== Trypanosoma brucei Tb927.11.8060 (SNARE associated Golgi protein, putative) ==

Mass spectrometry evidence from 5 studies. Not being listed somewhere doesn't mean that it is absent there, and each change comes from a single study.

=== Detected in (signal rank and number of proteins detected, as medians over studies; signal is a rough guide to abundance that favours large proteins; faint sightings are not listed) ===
bloodstream form  no. 840 of 3900 (1 study)
cultured cells  no. 810 of 3600 (3 studies, 520 to 1300)

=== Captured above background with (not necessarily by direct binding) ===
Y14-TurboID pull-down vs parental control, in streptavidin pull-downs from soluble fraction of Trypanosoma brucei procyclic cells: quantified only in Y14 (n=2)